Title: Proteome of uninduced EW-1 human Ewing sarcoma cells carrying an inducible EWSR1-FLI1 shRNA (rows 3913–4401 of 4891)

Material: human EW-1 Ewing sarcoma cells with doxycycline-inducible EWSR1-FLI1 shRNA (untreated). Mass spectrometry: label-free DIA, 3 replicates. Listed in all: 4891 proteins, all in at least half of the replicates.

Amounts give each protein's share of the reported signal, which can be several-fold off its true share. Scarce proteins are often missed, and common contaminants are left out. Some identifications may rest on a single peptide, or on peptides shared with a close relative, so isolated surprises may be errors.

rank	gene name	protein	abundance (ppm)
3913	FAH	Fumarylacetoacetase	9.1
3914	TRERF1	Transcriptional-regulating factor 1	9.1
3915	MMP14	Matrix metalloproteinase-14	9.1
3916	DCTD	Deoxycytidylate deaminase	9.1
3917	TIMM17A	Mitochondrial import inner membrane translocase subunit Tim17-A	9
3918	RBPJ	Recombining binding protein suppressor of hairless	9
3919	STARD13	StAR-related lipid transfer protein 13	9
3920	SUCO	SUN domain-containing ossification factor	9
3921	GALNS	N-acetylgalactosamine-6-sulfatase	9
3922	NEK10	Serine/threonine-protein kinase Nek10	9
3923	TTC4	Tetratricopeptide repeat protein 4	9
3924	MAP2K6	Dual specificity mitogen-activated protein kinase kinase 6	9
3925	HPF1	Histone PARylation factor 1	9
3926	MAP4K5	Mitogen-activated protein kinase kinase kinase kinase 5	9
3927	RPS27L	Ribosomal protein eS27-like	9
3928	CDH11	Cadherin-11	9
3929	ALG6	Dolichyl pyrophosphate Man9GlcNAc2 alpha-1,3-glucosyltransferase	8.9
3930	MTMR12	Myotubularin-related protein 12	8.9
3931	RANBP10	Ran-binding protein 10	8.9
3932	SMYD3	Histone-lysine N-methyltransferase SMYD3	8.9
3933	ENY2	Transcription and mRNA export factor ENY2	8.9
3934	ZMYM4	Zinc finger MYM-type protein 4	8.9
3935	MTPN	Myotrophin	8.9
3936	PCDH7	Protocadherin-7	8.9
3937	ARAF	Serine/threonine-protein kinase A-Raf	8.9
3938	LRRC57	Leucine-rich repeat-containing protein 57	8.9
3939	FADD	FAS-associated death domain protein	8.8
3940	SLC25A17	Peroxisomal membrane protein PMP34	8.8
3941	UBA5	Ubiquitin-like modifier-activating enzyme 5	8.8
3942	NPC2	NPC intracellular cholesterol transporter 2	8.8
3943	TOR1A	Torsin-1A	8.8
3944	NFATC2IP	NFATC2-interacting protein	8.8
3945	PUDP	Pseudouridine-5'-phosphatase	8.8
3946	SLC43A2	Large neutral amino acids transporter small subunit 4	8.8
3947	EMC8	ER membrane protein complex subunit 8	8.8
3948	GPALPP1	GPALPP motifs-containing protein 1	8.8
3949	RBMX2	RNA-binding motif protein, X-linked 2	8.7
3950	TRMT2A	tRNA (uracil-5-)-methyltransferase homolog A	8.7
3951	ZNHIT2	Zinc finger HIT domain-containing protein 2	8.7
3952	CCDC134	Coiled-coil domain-containing protein 134	8.7
3953	MAPK6	Mitogen-activated protein kinase 6	8.7
3954	PDP1	[Pyruvate dehydrogenase [acetyl-transferring]]-phosphatase 1, mitochondrial	8.7
3955	MYADM	Myeloid-associated differentiation marker	8.7
3956	MGST2	Microsomal glutathione S-transferase 2	8.6
3957	BRCC3	Lys-63-specific deubiquitinase BRCC36	8.6
3958	CDCA8	Borealin	8.6
3959	PHF23	PHD finger protein 23	8.6
3960	CDC42EP1	Cdc42 effector protein 1	8.6
3961	PDCL	Phosducin-like protein	8.6
3962	STING1	Stimulator of interferon genes protein	8.6
3963	AURKB	Aurora kinase B	8.5
3964	CHMP1B	Charged multivesicular body protein 1b	8.5
3965	FTL	Ferritin light chain	8.5
3966	CWF19L2	CWF19-like protein 2	8.5
3967	ESCO2	N-acetyltransferase ESCO2	8.5
3968	TXNDC9	Thioredoxin domain-containing protein 9	8.4
3969	PURA	Transcriptional activator protein Pur-alpha	8.4
3970	FIG4	Polyphosphoinositide phosphatase	8.4
3971	CNKSR2	Connector enhancer of kinase suppressor of ras 2	8.4
3972	POLR2F	DNA-directed RNA polymerases I, II, and III subunit RPABC2	8.4
3973	CREB1	Cyclic AMP-responsive element-binding protein 1	8.4
3974	STK11IP	Serine/threonine-protein kinase 11-interacting protein	8.4
3975	RBM20	RNA-binding protein 20	8.4
3976	UHRF2	E3 ubiquitin-protein ligase UHRF2	8.4
3977	STK25	Serine/threonine-protein kinase 25	8.3
3978	CCDC50	Coiled-coil domain-containing protein 50	8.3
3979	UBL4A	Ubiquitin-like protein 4A	8.3
3980	CCDC136	Coiled-coil domain-containing protein 136	8.3
3981	SCML2	Sex comb on midleg-like protein 2	8.3
3982	SLAIN2	SLAIN motif-containing protein 2	8.3
3983	WAC	WW domain-containing adapter protein with coiled-coil	8.3
3984	ABRACL	Costars family protein ABRACL	8.2
3985	PPIE	Peptidyl-prolyl cis-trans isomerase E	8.2
3986	RNASET2	Ribonuclease T2	8.2
3987	PAIP2	Polyadenylate-binding protein-interacting protein 2	8.2
3988	NUDT4	Diphosphoinositol polyphosphate phosphohydrolase 2	8.2
3989	TRIP4	Activating signal cointegrator 1	8.2
3990	NCOA4	Nuclear receptor coactivator 4	8.2
3991	CPNE4	Copine-4	8.2
3992	NPTN	Neuroplastin	8.2
3993	PIP4P2	Type 2 phosphatidylinositol 4,5-bisphosphate 4-phosphatase	8.2
3994	CENPE	Centromere-associated protein E	8.2
3995	SOWAHC	Ankyrin repeat domain-containing protein SOWAHC	8.2
3996	RBM45	RNA-binding protein 45	8.2
3997	ABCC9	ATP-binding cassette sub-family C member 9	8.2
3998	NEO1	Neogenin	8.2
3999	LIPA	Lysosomal acid lipase/cholesteryl ester hydrolase	8.1
4000	CNOT11	CCR4-NOT transcription complex subunit 11	8.1
4001	TMEM161A	Transmembrane protein 161A	8.1
4002	LDAH	Lipid droplet-associated hydrolase	8.1
4003	NCOA6	Nuclear receptor coactivator 6	8.1
4004	LDLRAP1	Low density lipoprotein receptor adapter protein 1	8.1
4005	PRPF38B	Pre-mRNA-splicing factor 38B	8.1
4006	AKT1S1	Proline-rich AKT1 substrate 1	8.1
4007	ACP2	Lysosomal acid phosphatase	8.1
4008	G6PC3	Glucose-6-phosphatase 3	8.1
4009	MSMO1	Methylsterol monooxygenase 1	8
4010	ITPRID2	Protein ITPRID2	8
4011	MANBA	Beta-mannosidase	8
4012	PTDSS2	Phosphatidylserine synthase 2	8
4013	HEATR5A	HEAT repeat-containing protein 5A	8
4014	NEK7	Serine/threonine-protein kinase Nek7	8
4015	AVEN	Cell death regulator Aven	8
4016	PLTP	Phospholipid transfer protein	8
4017	RPS19BP1	Active regulator of SIRT1	8
4018	LSM6	U6 snRNA-associated Sm-like protein LSm6	8
4019	SMG1	Serine/threonine-protein kinase SMG1	8
4020	SPAG5	Sperm-associated antigen 5	7.9
4021	HAUS3	HAUS augmin-like complex subunit 3	7.9
4022	ARF1	ADP-ribosylation factor 1	7.9
4023	EME1	Structure-specific endonuclease subunit EME1	7.9
4024	GRK5	G protein-coupled receptor kinase 5	7.9
4025	ACAA1	3-ketoacyl-CoA thiolase, peroxisomal	7.9
4026	CLP1	Polyribonucleotide 5'-hydroxyl-kinase Clp1	7.9
4027	SUSD5	Sushi domain-containing protein 5	7.9
4028	SLC25A21	Mitochondrial 2-oxodicarboxylate carrier	7.8
4029	EI24	Etoposide-induced protein 2.4 homolog	7.8
4030	LIN28B	Protein lin-28 homolog B	7.8
4031	NOL12	Nucleolar protein 12	7.8
4032	KIAA2013	Uncharacterized protein KIAA2013	7.8
4033	SLC1A3	Excitatory amino acid transporter 1	7.8
4034	TARBP2	RISC-loading complex subunit TARBP2	7.8
4035	DPM3	Dolichol-phosphate mannosyltransferase subunit 3	7.8
4036	GFAP	Glial fibrillary acidic protein	7.7
4037	SULT1E1	Sulfotransferase 1E1	7.7
4038	SCAF1	Splicing factor, arginine/serine-rich 19	7.7
4039	EED	Polycomb protein EED	7.7
4040	BET1	BET1 homolog	7.7
4041	EPHA3	Ephrin type-A receptor 3	7.7
4042	PPFIA3	Liprin-alpha-3	7.7
4043	EIF1AX	Eukaryotic translation initiation factor 1A, X-chromosomal	7.7
4044	STARD3NL	STARD3 N-terminal-like protein	7.7
4045	KCMF1	E3 ubiquitin-protein ligase KCMF1	7.7
4046	CHTF18	Chromosome transmission fidelity protein 18 homolog	7.7
4047	RAB3D	Ras-related protein Rab-3D	7.7
4048	ATF2	Cyclic AMP-dependent transcription factor ATF-2	7.7
4049	YTHDF1	YTH domain-containing family protein 1	7.7
4050	CRBN	Protein cereblon	7.6
4051	RAP2C	Ras-related protein Rap-2c	7.6
4052	RANBP6	Ran-binding protein 6	7.6
4053	MARK3	MAP/microtubule affinity-regulating kinase 3	7.6
4054	TERF2	Telomeric repeat-binding factor 2	7.6
4055	CHEK2	Serine/threonine-protein kinase Chk2	7.6
4056	CDK12	Cyclin-dependent kinase 12	7.6
4057	GINS4	DNA replication complex GINS protein SLD5	7.6
4058	HECW2	E3 ubiquitin-protein ligase HECW2	7.6
4059	CSTB	Cystatin-B	7.6
4060	GPN1	GPN-loop GTPase 1	7.6
4061	RBMXL1	RNA binding motif protein, X-linked-like-1	7.6
4062	MYO10	Unconventional myosin-X	7.6
4063	MAGT1	Dolichyl-diphosphooligosaccharide--protein glycosyltransferase subunit MAGT1	7.5
4064	PTPRS	Receptor-type tyrosine-protein phosphatase S	7.5
4065	STAMBPL1	AMSH-like protease	7.5
4066	RGS3	Regulator of G-protein signaling 3	7.5
4067	TPBG	Trophoblast glycoprotein	7.5
4068	APIP	Methylthioribulose-1-phosphate dehydratase	7.5
4069	CD69	Early activation antigen CD69	7.5
4070	KDM4B	Lysine-specific demethylase 4B	7.5
4071	PAXX	Protein PAXX	7.5
4072	TRAPPC2L	Trafficking protein particle complex subunit 2-like protein	7.5
4073	CD320	CD320 antigen	7.5
4074	PRSS8	Prostasin	7.5
4075	CCNA2	Cyclin-A2	7.5
4076	MAP3K7	Mitogen-activated protein kinase kinase kinase 7	7.5
4077	RALB	Ras-related protein Ral-B	7.5
4078	HMMR	Hyaluronan mediated motility receptor	7.4
4079	NDUFS5	NADH dehydrogenase [ubiquinone] iron-sulfur protein 5	7.4
4080	NDUFA5	NADH dehydrogenase [ubiquinone] 1 alpha subcomplex subunit 5	7.4
4081	PCYT2	Ethanolamine-phosphate cytidylyltransferase	7.4
4082	MAPK9	Mitogen-activated protein kinase 9	7.4
4083	CALCOCO1	Calcium-binding and coiled-coil domain-containing protein 1	7.4
4084	ASCC1	Activating signal cointegrator 1 complex subunit 1	7.4
4085	DYNLT3	Dynein light chain Tctex-type 3	7.4
4086	MECP2	Methyl-CpG-binding protein 2	7.4
4087	NOMO2	BOS complex subunit NOMO2	7.4
4088	STEAP1	STEAP1 protein	7.3
4089	THADA	tRNA (32-2'-O)-methyltransferase regulator THADA	7.3
4090	BRD8	Bromodomain-containing protein 8	7.3
4091	KIF20A	Kinesin-like protein KIF20A	7.3
4092	NSUN4	5-cytosine rRNA methyltransferase NSUN4	7.3
4093	NIBAN1	Protein Niban 1	7.3
4094	RNF130	E3 ubiquitin-protein ligase RNF130	7.3
4095	ABCC4	ATP-binding cassette sub-family C member 4	7.3
4096	SYF2	Pre-mRNA-splicing factor SYF2	7.3
4097	NDUFS4	NADH dehydrogenase [ubiquinone] iron-sulfur protein 4, mitochondrial	7.3
4098	WDR37	WD repeat-containing protein 37	7.3
4099	SPIN1	Spindlin-1	7.3
4100	LAMTOR2	Ragulator complex protein LAMTOR2	7.3
4101	TRIM21	E3 ubiquitin-protein ligase TRIM21	7.3
4102	ECSIT	Evolutionarily conserved signaling intermediate in Toll pathway, mitochondrial	7.3
4103	DDX55	ATP-dependent RNA helicase DDX55	7.3
4104	LMF2	Lipase maturation factor 2	7.2
4105	WDR54	WD repeat-containing protein 54	7.2
4106	ORC5	Origin recognition complex subunit 5	7.2
4107	RUNX3	Runt-related transcription factor 3	7.2
4108	NUDCD2	NudC domain-containing protein 2	7.2
4109	RPP25	Ribonuclease P protein subunit p25	7.2
4110	ADGRG2	Adhesion G-protein coupled receptor G2	7.2
4111	RTN4IP1	NAD(P)H oxidoreductase RTN4IP1, mitochondrial	7.2
4112	REEP4	Receptor expression-enhancing protein 4	7.2
4113	PDE4DIP	Myomegalin	7.1
4114	WDR35	WD repeat-containing protein 35	7.1
4115	RMND5A	E3 ubiquitin-protein transferase RMND5A	7.1
4116	RPS21	Small ribosomal subunit protein eS21	7.1
4117	AVL9	Late secretory pathway protein AVL9 homolog	7.1
4118	PPP2CB	Serine/threonine-protein phosphatase 2A catalytic subunit beta isoform	7.1
4119	UQCC2	Ubiquinol-cytochrome c reductase complex assembly factor 2	7.1
4120	LRSAM1	E3 ubiquitin-protein ligase LRSAM1	7.1
4121	FLYWCH2	FLYWCH family member 2	7.1
4122	PTGFRN	Prostaglandin F2 receptor negative regulator	7.1
4123	TACC3	Transforming acidic coiled-coil-containing protein 3	7.1
4124	KCT2	Keratinocyte-associated transmembrane protein 2	7
4125	CHUK	Inhibitor of nuclear factor kappa-B kinase subunit alpha	7
4126	SPTY2D1	Protein SPT2 homolog	7
4127	MRGBP	MRG/MORF4L-binding protein	7
4128	MDK	Midkine	7
4129	CCDC90B	Coiled-coil domain-containing protein 90B, mitochondrial	7
4130	HYPK	Huntingtin-interacting protein K	7
4131	HS1BP3	HCLS1-binding protein 3	7
4132	DAXX	Death domain-associated protein 6	7
4133	SETD7	Histone-lysine N-methyltransferase SETD7	7
4134	HINT2	Adenosine 5'-monophosphoramidase HINT2	6.9
4135	SAMD4B	Protein Smaug homolog 2	6.9
4136	SIRT5	NAD-dependent protein deacylase sirtuin-5, mitochondrial	6.9
4137	SIRPA	Tyrosine-protein phosphatase non-receptor type substrate 1	6.9
4138	NFYC	Nuclear transcription factor Y subunit gamma	6.9
4139	NAAA	N-acylethanolamine-hydrolyzing acid amidase	6.9
4140	MYO1A	Unconventional myosin-Ia	6.9
4141	MID1	E3 ubiquitin-protein ligase Midline-1	6.9
4142	GGPS1	Geranylgeranyl pyrophosphate synthase	6.9
4143	HAUS4	HAUS augmin-like complex subunit 4	6.9
4144	NKX2-1	Homeobox protein Nkx-2.1	6.9
4145	UBE2Q1	Ubiquitin-conjugating enzyme E2 Q1	6.9
4146	NFS1	Cysteine desulfurase	6.8
4147	MAPK8IP3	C-Jun-amino-terminal kinase-interacting protein 3	6.8
4148	DEGS1	Sphingolipid delta(4)-desaturase DES1	6.8
4149	SRC	Proto-oncogene tyrosine-protein kinase Src	6.8
4150	UQCR10	Cytochrome b-c1 complex subunit 9	6.8
4151	ISY1	Pre-mRNA-splicing factor ISY1 homolog	6.8
4152	MSTO1	Protein misato homolog 1	6.8
4153	YJU2	Splicing factor YJU2	6.8
4154	NUMB	Protein numb homolog	6.7
4155	SBNO1	Protein strawberry notch homolog 1	6.7
4156	MOCS3	Adenylyltransferase and sulfurtransferase MOCS3	6.7
4157	NDUFB7	NADH dehydrogenase [ubiquinone] 1 beta subcomplex subunit 7	6.7
4158	TACC2	Transforming acidic coiled-coil-containing protein 2	6.7
4159	OSBPL10	Oxysterol-binding protein-related protein 10	6.7
4160	NFU1	NFU1 iron-sulfur cluster scaffold homolog, mitochondrial	6.6
4161	GGA1	ADP-ribosylation factor-binding protein GGA1	6.6
4162	APLP2	Amyloid beta precursor like protein 2	6.6
4163	CD101	Immunoglobulin superfamily member 2	6.6
4164	DAGLB	Diacylglycerol lipase-beta	6.6
4165	FNBP4	Formin-binding protein 4	6.6
4166	LYST	Lysosomal-trafficking regulator	6.5
4167	HEXIM1	Protein HEXIM1	6.5
4168	ZFPL1	Zinc finger protein-like 1	6.5
4169	CD151	CD151 antigen	6.5
4170	KNTC1	Kinetochore-associated protein 1	6.5
4171	POP4	Ribonuclease P protein subunit p29	6.4
4172	PIP4P1	Type 1 phosphatidylinositol 4,5-bisphosphate 4-phosphatase	6.4
4173	NDUFAF3	NADH dehydrogenase [ubiquinone] 1 alpha subcomplex assembly factor 3	6.4
4174	PFDN6	Prefoldin subunit 6	6.4
4175	DYNLL2	Dynein light chain 2, cytoplasmic	6.4
4176	NSUN5	28S rRNA (cytosine-C(5))-methyltransferase	6.4
4177	KIRREL1	Kin of IRRE-like protein 1	6.4
4178	SUPT4H1	Transcription elongation factor SPT4	6.4
4179	HMGN4	High mobility group nucleosome-binding domain-containing protein 4	6.4
4180	MRPL35	Large ribosomal subunit protein bL35m	6.4
4181	LRCH3	DISP complex protein LRCH3	6.4
4182	LIMS1	LIM and senescent cell antigen-like-containing domain protein 1	6.4
4183	POGLUT1	Protein O-glucosyltransferase 1	6.4
4184	GSDMD	Gasdermin-D	6.4
4185	KRTCAP2	Dolichyl-diphosphooligosaccharide--protein glycosyltransferase subunit KCP2	6.4
4186	NABP2	SOSS complex subunit B1	6.4
4187	SLC38A7	Sodium-coupled neutral amino acid transporter 7	6.3
4188	HSP90AA5P	Putative heat shock protein HSP 90-alpha A5	6.3
4189	ERC2	ERC protein 2	6.3
4190	IAH1	Isoamyl acetate-hydrolyzing esterase 1 homolog	6.3
4191	CLN6	Ceroid-lipofuscinosis neuronal protein 6	6.3
4192	MYLK	Myosin light chain kinase, smooth muscle	6.3
4193	AGAP3	Arf-GAP with GTPase, ANK repeat and PH domain-containing protein 3	6.3
4194	PFDN1	Prefoldin subunit 1	6.3
4195	YIPF5	Protein YIPF5	6.3
4196	OPA3	Optic atrophy 3 protein	6.3
4197	IQGAP3	Ras GTPase-activating-like protein IQGAP3	6.3
4198	FNBP1L	Formin-binding protein 1-like	6.2
4199	UBA52	Ubiquitin-ribosomal protein eL40 fusion protein	6.2
4200	NUMBL	Numb-like protein	6.2
4201	AP1S2	AP-1 complex subunit sigma-2	6.2
4202	TMEM201	Transmembrane protein 201	6.2
4203	TNFRSF10B	Tumor necrosis factor receptor superfamily member 10B	6.2
4204	TMA7	Translation machinery-associated protein 7	6.2
4205	SERF2	Small EDRK-rich factor 2	6.2
4206	PDCD2	Programmed cell death protein 2	6.2
4207	SLMAP	Sarcolemmal membrane-associated protein	6.1
4208	MED30	Mediator of RNA polymerase II transcription subunit 30	6.1
4209	LIMCH1	LIM and calponin homology domains-containing protein 1	6.1
4210	ARHGEF7	Rho guanine nucleotide exchange factor 7	6.1
4211	MRPS24	Small ribosomal subunit protein uS3m	6.1
4212	GSTA2	Glutathione S-transferase A2	6.1
4213	UBR2	E3 ubiquitin-protein ligase UBR2	6.1
4214	CCS	Copper chaperone for superoxide dismutase	6.1
4215	HDAC6	Protein deacetylase HDAC6	6.1
4216	STX18	Syntaxin-18	6
4217	LENG8	Leukocyte receptor cluster member 8	6
4218	CENPV	Centromere protein V	6
4219	GSTZ1	Maleylacetoacetate isomerase	6
4220	ARFIP2	Arfaptin-2	6
4221	NOM1	Nucleolar MIF4G domain-containing protein 1	6
4222	MT-ND3	NADH-ubiquinone oxidoreductase chain 3	6
4223	CDC42EP4	Cdc42 effector protein 4	5.9
4224	TMED8	Protein TMED8	5.9
4225	AMER2	APC membrane recruitment protein 2	5.9
4226	SNAP23	Synaptosomal-associated protein 23	5.9
4227	HAX1	HCLS1-associated protein X-1	5.9
4228	YIPF3	Protein YIPF3	5.9
4229	SRSF12	Serine/arginine-rich splicing factor 12	5.8
4230	TUBGCP6	Gamma-tubulin complex component 6	5.8
4231	MRPL32	Large ribosomal subunit protein bL32m	5.8
4232	AK4	Adenylate kinase 4, mitochondrial	5.8
4233	CD47	Leukocyte surface antigen CD47	5.8
4234	MPZL1	Myelin protein zero-like protein 1	5.8
4235	TMEM41B	Transmembrane protein 41B	5.8
4236	USP28	Ubiquitin carboxyl-terminal hydrolase 28	5.8
4237	FKBP14	Peptidyl-prolyl cis-trans isomerase FKBP14	5.8
4238	WFS1	Wolframin	5.7
4239	CDYL	Chromodomain Y-like protein	5.7
4240	NUDT16L1	Tudor-interacting repair regulator protein	5.7
4241	POLR2L	DNA-directed RNA polymerases I, II, and III subunit RPABC5	5.7
4242	ITPR1	Inositol 1,4,5-trisphosphate-gated calcium channel ITPR1	5.7
4243	LAMTOR4	Ragulator complex protein LAMTOR4	5.7
4244	GUK1	Guanylate kinase	5.7
4245	WRN	Bifunctional 3'-5' exonuclease/ATP-dependent helicase WRN	5.7
4246	TGOLN2	Trans-Golgi network integral membrane protein 2	5.7
4247	SUZ12	Polycomb protein SUZ12	5.7
4248	HIRIP3	HIRA-interacting protein 3	5.7
4249	SETD1A	Histone-lysine N-methyltransferase SETD1A	5.7
4250	SLC35E1	Solute carrier family 35 member E1	5.7
4251	MED20	Mediator of RNA polymerase II transcription subunit 20	5.7
4252	KDELR1	ER lumen protein-retaining receptor 1	5.7
4253	RETSAT	All-trans-retinol 13,14-reductase	5.7
4254	SSC5D	Soluble scavenger receptor cysteine-rich domain-containing protein SSC5D	5.7
4255	PHLDB2	Pleckstrin homology-like domain family B member 2	5.7
4256	CSNK1D	Casein kinase I isoform delta	5.7
4257	PITPNM1	Membrane-associated phosphatidylinositol transfer protein 1	5.6
4258	POLR3D	DNA-directed RNA polymerase III subunit RPC4	5.6
4259	ERGIC2	Endoplasmic reticulum-Golgi intermediate compartment protein 2	5.6
4260	ADPRH	ADP-ribosylhydrolase ARH1	5.6
4261	AAGAB	Alpha- and gamma-adaptin-binding protein p34	5.6
4262	NOMO1	BOS complex subunit NOMO1	5.6
4263	TMEM222	Transmembrane protein 222	5.6
4264	MTERF3	Transcription termination factor 3, mitochondrial	5.6
4265	TBC1D22A	TBC1 domain family member 22A	5.6
4266	RABEPK	Rab9 effector protein with kelch motifs	5.6
4267	ALOXE3	Hydroperoxide isomerase ALOXE3	5.6
4268	SMAP2	Stromal membrane-associated protein 2	5.6
4269	HTRA2	Serine protease HTRA2, mitochondrial	5.6
4270	TMEM263	Transmembrane protein 263	5.6
4271	HS6ST2	Heparan-sulfate 6-O-sulfotransferase 2	5.5
4272	PDE3A	cGMP-inhibited 3',5'-cyclic phosphodiesterase 3A	5.5
4273	ZBTB34	Zinc finger and BTB domain-containing protein 34	5.5
4274	KLHDC4	Kelch domain-containing protein 4	5.5
4275	SIAE	Sialate O-acetylesterase	5.5
4276	RAB2B	Ras-related protein Rab-2B	5.5
4277	UBE2D2	Ubiquitin-conjugating enzyme E2 D2	5.5
4278	TRIM26	Tripartite motif-containing protein 26	5.5
4279	MICU2	Calcium uptake protein 2, mitochondrial	5.5
4280	NDC80	Kinetochore protein NDC80 homolog	5.5
4281	CHRAC1	Chromatin accessibility complex protein 1	5.5
4282	GLRX5	Glutaredoxin-related protein 5, mitochondrial	5.5
4283	WDR76	WD repeat-containing protein 76	5.5
4284	ATP2C1	Calcium-transporting ATPase type 2C member 1	5.4
4285	HMGXB3	HMG domain-containing protein 3	5.4
4286	YEATS4	YEATS domain-containing protein 4	5.4
4287	MVK	Mevalonate kinase	5.4
4288	THBS1	Thrombospondin-1	5.4
4289	DOLPP1	Dolichyldiphosphatase 1	5.4
4290	HDAC3	Histone deacetylase 3	5.4
4291	SSBP3	Single-stranded DNA-binding protein 3	5.4
4292	RAB12	Ras-related protein Rab-12	5.4
4293	BAG3	BAG family molecular chaperone regulator 3	5.4
4294	PPP4R3B	Serine/threonine-protein phosphatase 4 regulatory subunit 3B	5.4
4295	CLIC5	Chloride intracellular channel protein 5	5.4
4296	DCAF8	DDB1- and CUL4-associated factor 8	5.4
4297	LSM3	U6 snRNA-associated Sm-like protein LSm3	5.4
4298	MRPL51	Large ribosomal subunit protein mL51	5.4
4299	MT-ND4	NADH-ubiquinone oxidoreductase chain 4	5.4
4300	MTX3	Metaxin-3	5.3
4301	SERPINE2	Glia-derived nexin	5.3
4302	CAMK1D	Calcium/calmodulin-dependent protein kinase type 1D	5.3
4303	TONSL	Tonsoku-like protein	5.3
4304	LSM1	U6 snRNA-associated Sm-like protein LSm1	5.3
4305	ASL	Argininosuccinate lyase	5.3
4306	GNA14	Guanine nucleotide-binding protein subunit alpha-14	5.3
4307	CDC45	Cell division control protein 45 homolog	5.3
4308	CNRIP1	CB1 cannabinoid receptor-interacting protein 1	5.2
4309	MMTAG2	Multiple myeloma tumor-associated protein 2	5.2
4310	COMMD1	COMM domain-containing protein 1	5.2
4311	ALKBH5	RNA demethylase ALKBH5	5.2
4312	YBX2	Y-box-binding protein 2	5.2
4313	BCKDK	Branched-chain alpha-ketoacid dehydrogenase kinase	5.2
4314	RPS6KA1	Ribosomal protein S6 kinase alpha-1	5.2
4315	TIMM13	Mitochondrial import inner membrane translocase subunit Tim13	5.2
4316	PEX11B	Peroxisomal membrane protein 11B	5.2
4317	PEX10	Peroxisome biogenesis factor 10	5.2
4318	RNF2	E3 ubiquitin-protein ligase RING2	5.2
4319	NHSL3	NHS-like protein 3	5.2
4320	CSNK1E	Casein kinase I isoform epsilon	5.2
4321	TRIM23	E3 ubiquitin-protein ligase TRIM23	5.1
4322	PIP4K2A	Phosphatidylinositol 5-phosphate 4-kinase type-2 alpha	5.1
4323	FAS	Tumor necrosis factor receptor superfamily member 6	5.1
4324	EDEM3	ER degradation-enhancing alpha-mannosidase-like protein 3	5.1
4325	TSSC4	U5 small nuclear ribonucleoprotein TSSC4	5.1
4326	IREB2	Iron-responsive element-binding protein 2	5.1
4327	SV2A	Synaptic vesicle glycoprotein 2A	5.1
4328	PHACTR4	Phosphatase and actin regulator 4	5.1
4329	DNASE2	Deoxyribonuclease-2-alpha	5.1
4330	NOL8	Nucleolar protein 8	5.1
4331	EIF4ENIF1	Eukaryotic translation initiation factor 4E transporter	5.1
4332	PLXDC2	Plexin domain-containing protein 2	5.1
4333	WDR4	tRNA (guanine-N(7)-)-methyltransferase non-catalytic subunit WDR4	5
4334	LYRM4	LYR motif-containing protein 4	5
4335	KLB	Beta-klotho	5
4336	ADGRE5	Adhesion G protein-coupled receptor E5	5
4337	B4GALT1	Beta-1,4-galactosyltransferase 1	5
4338	RTL8C	Retrotransposon Gag-like protein 8C	5
4339	EMP3	Epithelial membrane protein 3	5
4340	WLS	Protein wntless homolog	5
4341	ABCB8	Mitochondrial potassium channel ATP-binding subunit	5
4342	PIK3CD	Phosphatidylinositol 4,5-bisphosphate 3-kinase catalytic subunit delta isoform	5
4343	TTC33	Tetratricopeptide repeat protein 33	5
4344	GUSB	Beta-glucuronidase	4.9
4345	WBP2	WW domain-binding protein 2	4.9
4346	BRAP	BRCA1-associated protein	4.9
4347	SLC35F6	Solute carrier family 35 member F6	4.9
4348	FRMPD3	FERM and PDZ domain-containing protein 3	4.9
4349	TCF12	Transcription factor 12	4.9
4350	GPC4	Glypican-4	4.9
4351	SNAPIN	SNARE-associated protein Snapin	4.9
4352	CCNL1	Cyclin-L1	4.9
4353	LGMN	Legumain	4.9
4354	MED15	Mediator of RNA polymerase II transcription subunit 15	4.8
4355	ORMDL1	ORM1-like protein 1	4.8
4356	KIT	Mast/stem cell growth factor receptor Kit	4.8
4357	OCRL	Inositol polyphosphate 5-phosphatase OCRL	4.8
4358	ALAD	Delta-aminolevulinic acid dehydratase	4.8
4359	FHL5	Four and a half LIM domains protein 5	4.8
4360	GBP1	Guanylate-binding protein 1	4.8
4361	CIAO2A	Cytosolic iron-sulfur assembly component 2A	4.8
4362	ITPR3	Inositol 1,4,5-trisphosphate-gated calcium channel ITPR3	4.8
4363	MPHOSPH8	M-phase phosphoprotein 8	4.8
4364	GPN3	GPN-loop GTPase 3	4.8
4365	NDUFA2	NADH dehydrogenase [ubiquinone] 1 alpha subcomplex subunit 2	4.8
4366	RBMS1	RNA-binding motif, single-stranded-interacting protein 1	4.8
4367	ZNRD2	Protein ZNRD2	4.8
4368	SULF2	Extracellular sulfatase Sulf-2	4.8
4369	FAM20A	Pseudokinase FAM20A	4.8
4370	PCDHA13	Protocadherin alpha-13	4.7
4371	RGS10	Regulator of G-protein signaling 10	4.7
4372	POU3F2	POU domain, class 3, transcription factor 2	4.7
4373	KATNAL1	Katanin p60 ATPase-containing subunit A-like 1	4.7
4374	ZMAT2	Zinc finger matrin-type protein 2	4.7
4375	SLC39A14	Metal cation symporter ZIP14	4.7
4376	WDR89	WD repeat-containing protein 89	4.7
4377	GMPR	GMP reductase 1	4.7
4378	ATP5F1D	ATP synthase F(1) complex subunit delta, mitochondrial	4.7
4379	AGA	N(4)-(beta-N-acetylglucosaminyl)-L-asparaginase	4.7
4380	NRAS	GTPase NRas	4.7
4381	COQ8B	Atypical kinase COQ8B, mitochondrial	4.7
4382	CDCA5	Sororin	4.7
4383	GNB1L	Guanine nucleotide-binding protein subunit beta-like protein 1	4.7
4384	C19orf53	Leydig cell tumor 10 kDa protein homolog	4.7
4385	RXRA	Retinoic acid receptor RXR-alpha	4.6
4386	PHOSPHO1	Phosphoethanolamine/phosphocholine phosphatase	4.6
4387	SLC19A1	Reduced folate transporter	4.6
4388	NT5DC3	5'-nucleotidase domain-containing protein 3	4.6
4389	PVR	Poliovirus receptor	4.6
4390	GSK3B	Glycogen synthase kinase-3 beta	4.6
4391	LYPLAL1	Lysophospholipase-like protein 1	4.6
4392	ALG11	GDP-Man:Man(3)GlcNAc(2)-PP-Dol alpha-1,2-mannosyltransferase	4.6
4393	LAMTOR3	Ragulator complex protein LAMTOR3	4.6
4394	CFAP74	Cilia- and flagella-associated protein 74	4.5
4395	HPCAL1	Hippocalcin-like protein 1	4.5
4396	STAG1	Cohesin subunit SA-1	4.5
4397	GTPBP3	5-taurinomethyluridine-[tRNA] synthase subunit GTPB3, mitochondrial	4.5
4398	TMEM128	Transmembrane protein 128	4.5
4399	CHD7	Chromodomain-helicase-DNA-binding protein 7	4.4
4400	TTF1	Transcription termination factor 1	4.4
4401	MT-ND2	NADH-ubiquinone oxidoreductase chain 2	4.4